Title: Protein content of human Panc 10.05 pancreatic cancer cells (1 to 227 of 5467)

Panc 10.05 is a KRAS-mutant human pancreatic ductal adenocarcinoma cell line. Whole-cell lysates were pooled from cultures treated with DMSO or with SCH772984, a selective ERK1/2 inhibitor, for 1 h or 24 h, so the list shows the general protein content of the line.

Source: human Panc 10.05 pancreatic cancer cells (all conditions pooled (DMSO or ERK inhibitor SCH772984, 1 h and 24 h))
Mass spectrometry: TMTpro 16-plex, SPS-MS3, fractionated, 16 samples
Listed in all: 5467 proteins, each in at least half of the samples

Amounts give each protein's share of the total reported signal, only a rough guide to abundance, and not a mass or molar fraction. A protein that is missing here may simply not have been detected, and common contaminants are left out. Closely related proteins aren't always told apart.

rank,symbol,protein id,name,abundance (%)
1,KRT8,P05787,"Keratin, type II cytoskeletal 8",2.5
2,GAPDH,P04406,Glyceraldehyde-3-phosphate dehydrogenase,2.4
3,ACTB,P60709,"Actin, cytoplasmic 1",2.2
4,KRT18,P05783,"Keratin, type I cytoskeletal 18",1.6
5,EEF1A1/EEF1A1P5,P68104,Elongation factor 1-alpha 1,1.5
6,TUBA1C,Q9BQE3,Tubulin alpha-1C chain,1.5
7,AHNAK,Q09666,Neuroblast differentiation-associated protein AHNAK,1.1
8,HSP90AB1,P08238,Heat shock protein HSP 90-beta,1
9,PLEC,Q15149,Plectin,0.98
10,ENO1,P06733,Alpha-enolase,0.95
11,ACTN4,O43707,Alpha-actinin-4,0.82
12,H2BC21/H2BC3/H2BC17/…,Q16778,Histone H2B type 2-E,0.75
13,MYH9,P35579,Myosin-9,0.73
14,YWHAZ,P63104,14-3-3 protein zeta/delta,0.73
15,PKM,P14618,Pyruvate kinase PKM,0.67
16,KRT19,P08727,"Keratin, type I cytoskeletal 19",0.65
17,TUBB4B,P68371,Tubulin beta-4B chain,0.59
18,HSPD1,P10809,"60 kDa heat shock protein, mitochondrial",0.57
19,HSPA8,P11142,Heat shock cognate 71 kDa protein,0.55
20,ANXA2/ANXA2P2,P07355,Annexin A2,0.53
21,H4C1,P62805,Histone H4,0.52
22,FLNB,O75369,Filamin-B,0.48
23,FLNA,P21333,Filamin-A,0.45
24,HSP90AA1,P07900,Heat shock protein HSP 90-alpha,0.41
25,LMNA,P02545,Prelamin-A/C,0.4
26,CLTC,Q00610,Clathrin heavy chain 1,0.4
27,EEF2,P13639,Elongation factor 2,0.39
28,PPIA,P62937,Peptidyl-prolyl cis-trans isomerase A,0.39
29,ALDOA,P04075,Fructose-bisphosphate aldolase A,0.39
30,PFN1,P07737,Profilin-1,0.37
31,PRKDC,P78527,DNA-dependent protein kinase catalytic subunit,0.37
32,HSPA5,P11021,Endoplasmic reticulum chaperone BiP,0.37
33,H2AC14/H2AC12/H2AJ/…,Q99878,Histone H2A type 1-J,0.36
34,HSPA1B/HSPA1A,P0DMV9,Heat shock 70 kDa protein 1B,0.35
35,NCL,P19338,Nucleolin,0.34
36,KRT7,P08729,"Keratin, type II cytoskeletal 7",0.33
37,TPI1,P60174,Triosephosphate isomerase,0.32
38,FASN,P49327,Fatty acid synthase,0.32
39,HNRNPC,P07910,Heterogeneous nuclear ribonucleoproteins C1/C2,0.31
40,CFL1,P23528,Cofilin-1,0.31
41,TUBB,P07437,Tubulin beta chain,0.3
42,H2AX/H2AC1,P16104,Histone H2AX,0.28
43,PGK1,P00558,Phosphoglycerate kinase 1,0.27
44,H3C1/H3C15/H3-4,P68431,Histone H3.1,0.25
45,PRDX5,P30044,"Peroxiredoxin-5, mitochondrial",0.25
46,NPM1,P06748,Nucleophosmin,0.24
47,EEF1D,P29692,Elongation factor 1-delta,0.24
48,UBA1,P22314,Ubiquitin-like modifier-activating enzyme 1,0.24
49,RPLP2,P05387,Large ribosomal subunit protein P2,0.24
50,HSPE1,P61604,"10 kDa heat shock protein, mitochondrial",0.23
51,IQGAP1,P46940,Ras GTPase-activating-like protein IQGAP1,0.23
52,SPTAN1,Q13813,"Spectrin alpha chain, non-erythrocytic 1",0.23
53,LDHA,P00338,L-lactate dehydrogenase A chain,0.23
54,ACTA1/ACTC1/ACTG2/…,P68133,"Actin, alpha skeletal muscle",0.23
55,HNRNPK,P61978,Heterogeneous nuclear ribonucleoprotein K,0.22
56,DYNC1H1,Q14204,Cytoplasmic dynein 1 heavy chain 1,0.22
57,PPIB,P23284,Peptidyl-prolyl cis-trans isomerase B,0.22
58,PGAM1,P18669,Phosphoglycerate mutase 1,0.21
59,MDH2,P40926,"Malate dehydrogenase, mitochondrial",0.21
60,HSPA9,P38646,"Stress-70 protein, mitochondrial",0.21
61,S100A6,P06703,Protein S100-A6,0.2
62,HSP90B1,P14625,Endoplasmin,0.2
63,MYOF,Q9NZM1,Myoferlin,0.19
64,XRCC6,P12956,X-ray repair cross-complementing protein 6,0.19
65,ANXA1,P04083,Annexin A1,0.19
66,SLC25A6,P12236,ADP/ATP translocase 3,0.19
67,XRCC5,P13010,X-ray repair cross-complementing protein 5,0.19
68,MTHFD1,P11586,"C-1-tetrahydrofolate synthase, cytoplasmic",0.18
69,RPLP0/RPLP0P6,P05388,Large ribosomal subunit protein uL10,0.18
70,SPTBN1,Q01082,"Spectrin beta chain, non-erythrocytic 1",0.18
71,VCL,P18206,Vinculin,0.18
72,HNRNPU,Q00839,Heterogeneous nuclear ribonucleoprotein U,0.18
73,NPEPPS,P55786,Puromycin-sensitive aminopeptidase,0.18
74,CLIC1,O00299,Chloride intracellular channel protein 1,0.17
75,PDIA3,P30101,Protein disulfide-isomerase A3,0.17
76,LRPPRC,P42704,"Leucine-rich PPR motif-containing protein, mitochondrial",0.17
77,EEF1G,P26641,Elongation factor 1-gamma,0.16
78,HSPB1,P04792,Heat shock protein beta-1,0.16
79,YWHAE,P62258,14-3-3 protein epsilon,0.16
80,DSP,P15924,Desmoplakin,0.16
81,GCN1,Q92616,Stalled ribosome sensor GCN1,0.16
82,CCT5,P48643,T-complex protein 1 subunit epsilon,0.15
83,DST,Q03001,Dystonin,0.15
84,TKT,P29401,Transketolase,0.15
85,GDI2,P50395,Rab GDP dissociation inhibitor beta,0.15
86,MSN,P26038,Moesin,0.15
87,EFTUD2,Q15029,116 kDa U5 small nuclear ribonucleoprotein component,0.15
88,CALM3/CALM2/CALM1,P0DP25,Calmodulin-3,0.15
89,RPS27A,P62979,Ubiquitin-ribosomal protein eS31 fusion protein,0.15
90,ACTN1,P12814,Alpha-actinin-1,0.14
91,TLN1,Q9Y490,Talin-1,0.14
92,HNRNPA1/HNRNPA1L3,P09651,Heterogeneous nuclear ribonucleoprotein A1,0.14
93,KPNB1,Q14974,Importin subunit beta-1,0.14
94,HADHA,P40939,"Trifunctional enzyme subunit alpha, mitochondrial",0.14
95,CAPN1,P07384,Calpain-1 catalytic subunit,0.14
96,CALR,P27797,Calreticulin,0.14
97,PDIA4,P13667,Protein disulfide-isomerase A4,0.14
98,P4HB,P07237,Protein disulfide-isomerase,0.14
99,ILF3,Q12906,Interleukin enhancer-binding factor 3,0.14
100,TGM2,P21980,Protein-glutamine gamma-glutamyltransferase 2,0.13
101,CCT6A,P40227,T-complex protein 1 subunit zeta,0.13
102,HSPA4,P34932,Heat shock 70 kDa protein 4,0.13
103,STIP1,P31948,Stress-induced-phosphoprotein 1,0.13
104,HNRNPM,P52272,Heterogeneous nuclear ribonucleoprotein M,0.13
105,RRBP1,Q9P2E9,Ribosome-binding protein 1,0.13
106,HMGA1,P17096,High mobility group protein HMG-I/HMG-Y,0.13
107,RPS8,P62241,Small ribosomal subunit protein eS8,0.13
108,ANXA3,P12429,Annexin A3,0.13
109,VCP,P55072,Transitional endoplasmic reticulum ATPase,0.13
110,GPI,P06744,Glucose-6-phosphate isomerase,0.13
111,TRIM28,Q13263,Transcription intermediary factor 1-beta,0.12
112,RAN,P62826,GTP-binding nuclear protein Ran,0.12
113,SFN,P31947,14-3-3 protein sigma,0.12
114,LMNB1,P20700,Lamin-B1,0.12
115,CAND1,Q86VP6,Cullin-associated NEDD8-dissociated protein 1,0.12
116,RPS2,P15880,Small ribosomal subunit protein uS5,0.12
117,PTGES3,Q15185,Prostaglandin E synthase 3,0.12
118,DHX9,Q08211,ATP-dependent RNA helicase A,0.12
119,LASP1,Q14847,LIM and SH3 domain protein 1,0.12
120,RPL4,P36578,Large ribosomal subunit protein uL4,0.12
121,ACLY,P53396,ATP-citrate synthase,0.12
122,RPL10A,P62906,Large ribosomal subunit protein uL1,0.11
123,PTBP1,P26599,Polypyrimidine tract-binding protein 1,0.11
124,AARS1,P49588,"Alanine--tRNA ligase, cytoplasmic",0.11
125,CAST,P20810,Calpastatin,0.11
126,ATIC,P31939,Bifunctional purine biosynthesis protein ATIC,0.11
127,RPLP1,P05386,Large ribosomal subunit protein P1,0.11
128,PA2G4,Q9UQ80,Proliferation-associated protein 2G4,0.11
129,EPRS1,P07814,Bifunctional glutamate/proline--tRNA ligase,0.11
130,VDAC1,P21796,Non-selective voltage-gated ion channel VDAC1,0.11
131,HNRNPD,Q14103,Heterogeneous nuclear ribonucleoprotein D0,0.11
132,GTF2I,P78347,General transcription factor II-I,0.11
133,COPA,P53621,Coatomer subunit alpha,0.11
134,S100A11,P31949,Protein S100-A11,0.11
135,HNRNPA0,Q13151,Heterogeneous nuclear ribonucleoprotein A0,0.11
136,CCT3,P49368,T-complex protein 1 subunit gamma,0.1
137,TALDO1,P37837,Transaldolase,0.1
138,CAP1,Q01518,Adenylyl cyclase-associated protein 1,0.1
139,RPL7A,P62424,Large ribosomal subunit protein eL8,0.1
140,RPS3,P23396,Small ribosomal subunit protein uS3,0.1
141,NAP1L1,P55209,Nucleosome assembly protein 1-like 1,0.1
142,PABPC1/PABPC3,P11940,Polyadenylate-binding protein 1,0.1
143,PHB1,P35232,Prohibitin 1,0.099
144,PCNA,P12004,Proliferating cell nuclear antigen,0.097
145,TPR,P12270,Nucleoprotein TPR,0.096
146,FKBP4,Q02790,Peptidyl-prolyl cis-trans isomerase FKBP4,0.096
147,SET,Q01105,Protein SET,0.096
148,DDX21,Q9NR30,Nucleolar RNA helicase 2,0.095
149,CTTN,Q14247,Src substrate cortactin,0.095
150,CSE1L,P55060,Exportin-2,0.095
151,NONO,Q15233,Non-POU domain-containing octamer-binding protein,0.095
152,RPS9,P46781,Small ribosomal subunit protein uS4,0.094
153,VARS1,P26640,Valine--tRNA ligase,0.094
154,RPL18,Q07020,Large ribosomal subunit protein eL18,0.094
155,COPB1,P53618,Coatomer subunit beta,0.094
156,WDR1,O75083,WD repeat-containing protein 1,0.093
157,DPYSL5,Q9BPU6,Dihydropyrimidinase-related protein 5,0.092
158,HMGB1,P09429,High mobility group protein B1,0.092
159,STMN1,P16949,Stathmin,0.092
160,RPS6,P62753,Small ribosomal subunit protein eS6,0.091
161,LAP3,P28838,Cytosol aminopeptidase,0.091
162,HNRNPA2B1,P22626,Heterogeneous nuclear ribonucleoproteins A2/B1,0.091
163,CAD,P27708,Multifunctional protein CAD,0.091
164,RARS1,P54136,"Arginine--tRNA ligase, cytoplasmic",0.09
165,IARS1,P41252,"Isoleucine--tRNA ligase, cytoplasmic",0.09
166,ETFA,P13804,"Electron transfer flavoprotein subunit alpha, mitochondrial",0.09
167,RPL19,P84098,Large ribosomal subunit protein eL19,0.089
168,IGF2BP3,O00425,Insulin-like growth factor 2 mRNA-binding protein 3,0.089
169,GARS1,P41250,Glycine--tRNA ligase,0.089
170,KTN1,Q86UP2,Kinectin,0.089
171,RPL11,P62913,Large ribosomal subunit protein uL5,0.088
172,MATR3,P43243,Matrin-3,0.086
173,ATP5F1B,P06576,"ATP synthase F(1) complex subunit beta, mitochondrial",0.085
174,ARF1,P84077,ADP-ribosylation factor 1,0.085
175,CCT8,P50990,T-complex protein 1 subunit theta,0.085
176,RAB7A,P51149,Ras-related protein Rab-7a,0.084
177,GSTP1,P09211,Glutathione S-transferase P,0.084
178,PSME1,Q06323,Proteasome activator complex subunit 1,0.083
179,PPP2R1A,P30153,Serine/threonine-protein phosphatase 2A 65 kDa regulatory subunit A alpha isoform,0.083
180,PAICS,P22234,Bifunctional phosphoribosylaminoimidazole carboxylase/phosphoribosylaminoimidazole succinocarboxamide synthetase,0.083
181,RACK1,P63244,Small ribosomal subunit protein RACK1,0.083
182,SNRNP200,O75643,U5 small nuclear ribonucleoprotein 200 kDa helicase,0.083
183,CANX,P27824,Calnexin,0.083
184,HDGF,P51858,Hepatoma-derived growth factor,0.083
185,EZR,P15311,Ezrin,0.082
186,CCT7,Q99832,T-complex protein 1 subunit eta,0.082
187,MACROH2A1,O75367,Core histone macro-H2A.1,0.082
188,ILF2,Q12905,Interleukin enhancer-binding factor 2,0.081
189,RPSA/RPSA2,P08865,Small ribosomal subunit protein uS2,0.081
190,NQO1,P15559,NAD(P)H dehydrogenase [quinone] 1,0.081
191,IPO7,O95373,Importin-7,0.08
192,PRDX6,P30041,Peroxiredoxin-6,0.079
193,IMPDH2,P12268,Inosine-5'-monophosphate dehydrogenase 2,0.079
194,HNRNPAB,Q99729,Heterogeneous nuclear ribonucleoprotein A/B,0.079
195,MT2A,P02795,Metallothionein-2,0.079
196,TJP1,Q07157,Tight junction protein 1,0.078
197,CNN3,Q15417,Calponin-3,0.077
198,RANBP2,P49792,E3 SUMO-protein ligase RanBP2,0.077
199,SERPINH1,P50454,Serpin H1,0.077
200,HNRNPDL,O14979,Heterogeneous nuclear ribonucleoprotein D-like,0.077
201,PLIN3,O60664,Perilipin-3,0.077
202,TXNRD1,Q16881,"Thioredoxin reductase 1, cytoplasmic",0.076
203,RPL31,P62899,Large ribosomal subunit protein eL31,0.076
204,RPS24,P62847,Small ribosomal subunit protein eS24,0.076
205,HYOU1,Q9Y4L1,Hypoxia up-regulated protein 1,0.076
206,ACAT1,P24752,"Acetyl-CoA acetyltransferase, mitochondrial",0.076
207,CCT2,P78371,T-complex protein 1 subunit beta,0.076
208,EIF5A/EIF5AL1,P63241,Eukaryotic translation initiation factor 5A-1,0.076
209,HUWE1,Q7Z6Z7,E3 ubiquitin-protein ligase HUWE1,0.075
210,DDX5,P17844,Probable ATP-dependent RNA helicase DDX5,0.075
211,EIF3A,Q14152,Eukaryotic translation initiation factor 3 subunit A,0.075
212,RPS3A,P61247,Small ribosomal subunit protein eS1,0.075
213,STAT1,P42224,Signal transducer and activator of transcription 1-alpha/beta,0.075
214,DIAPH1,O60610,Protein diaphanous homolog 1,0.074
215,FAU,P62861,Ubiquitin-like FUBI-ribosomal protein eS30 fusion protein,0.074
216,CTNNA1,P35221,Catenin alpha-1,0.074
217,VAPA,Q9P0L0,Vesicle-associated membrane protein-associated protein A,0.072
218,IARS2,Q9NSE4,"Isoleucine--tRNA ligase, mitochondrial",0.072
219,PRPF8,Q6P2Q9,Pre-mRNA-processing-splicing factor 8,0.072
220,RUVBL1,Q9Y265,RuvB-like 1,0.072
221,RPL3,P39023,Large ribosomal subunit protein uL3,0.072
222,DHX15,O43143,ATP-dependent RNA helicase DHX15,0.071
223,TARS1,P26639,"Threonine--tRNA ligase 1, cytoplasmic",0.071
224,COX4I1,P13073,"Cytochrome c oxidase subunit 4 isoform 1, mitochondrial",0.071
225,RPL13A,P40429,Large ribosomal subunit protein uL13,0.07
226,CTSD,P07339,Cathepsin D,0.07
227,EIF3C/EIF3CL,Q99613,Eukaryotic translation initiation factor 3 subunit C,0.07

Keratin 8 heads the list, with keratins 18, 19 and 7 also abundant, pointing to a strongly epithelial line. ERK2 (MAPK1), the inhibitor's target, is detected at a modest level.